**Phosphatidylcholine and phosphatidylinositol species in liver of wild-type male mice**

Livers from 6-week-old male C57BL/6J mice were homogenized and extracted with chloroform and methanol. The phospholipids were measured by targeted LC-MS/MS in negative ion mode. The panel is a selected set of phosphatidylcholine (PC) and phosphatidylinositol (PI) species, rich in those carrying the SCD1 products palmitoleate (16:1) and oleate (18:1).

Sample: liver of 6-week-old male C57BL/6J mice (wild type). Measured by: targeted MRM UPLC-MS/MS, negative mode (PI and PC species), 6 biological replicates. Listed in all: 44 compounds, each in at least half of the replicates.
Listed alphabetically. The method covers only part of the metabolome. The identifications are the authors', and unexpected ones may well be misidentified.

  PC 14:0_16:0
  PC 16:0_16:0
  PC 16:0_16:1
  PC 16:0_18:1
  PC 16:0_18:2
  PC 16:0_20:3
  PC 16:0_20:4
  PC 16:0_22:4
  PC 16:0_22:5
  PC 16:0_22:6
  PC 16:1_18:1
  PC 16:1_20:4
  PC 18:0_18:1
  PC 18:0_18:2
  PC 18:0_20:3
  PC 18:0_20:4
  PC 18:0_22:4
  PC 18:0_22:5
  PC 18:0_22:6
  PC 18:1_18:1
  PC 18:1_18:2
  PC 18:1_20:3
  PC 18:1_20:4
  PC 18:1_22:4
  PC 18:1_22:5
  PC 18:1_22:6
  PI 16:0_16:0
  PI 16:0_18:1
  PI 16:0_18:2
  PI 16:0_20:3
  PI 16:0_20:4
  PI 16:1_18:1
  PI 18:0_18:1
  PI 18:0_18:2
  PI 18:0_20:3
  PI 18:0_20:4
  PI 18:0_22:4
  PI 18:0_22:5
  PI 18:0_22:6
  PI 18:1_18:1
  PI 18:1_18:2
  PI 18:1_20:3
  PI 18:1_20:4
  PI 18:1_22:4

The panel was designed around SCD1-derived acyl chains and does not represent the whole hepatic phospholipidome.